== Dmel\CG11920 (FI08810p) in Drosophila melanogaster ==

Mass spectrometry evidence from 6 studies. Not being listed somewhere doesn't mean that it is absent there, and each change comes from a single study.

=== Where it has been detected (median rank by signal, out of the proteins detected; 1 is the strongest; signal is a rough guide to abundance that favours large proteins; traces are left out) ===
* larva: no. 3000 of 5000 (1 study)
* S2R+ cells: no. 2800 of 4200 (1 study)

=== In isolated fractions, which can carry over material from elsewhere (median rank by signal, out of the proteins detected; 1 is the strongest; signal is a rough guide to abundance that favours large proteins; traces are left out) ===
* Kc167 cells, nucleus: no. 460 of 3600 (1 study)
* L2-4 cells, final pellet: no. 830 of 3300 (1 study)
* embryo, nucleus: no. 910 of 3600 (1 study)

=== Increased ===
* P. entomophila infection (6 h) vs uninfected — dissected guts of adult male Drosophila melanogaster — 2.1× (n=5)
* P. entomophila infection (16 h) vs uninfected — dissected guts of adult male Drosophila melanogaster — 2.7× (n=5)
* P. entomophila infection (16 h) vs uninfected — dissected guts of adult female Drosophila melanogaster — 1.7× (n=5)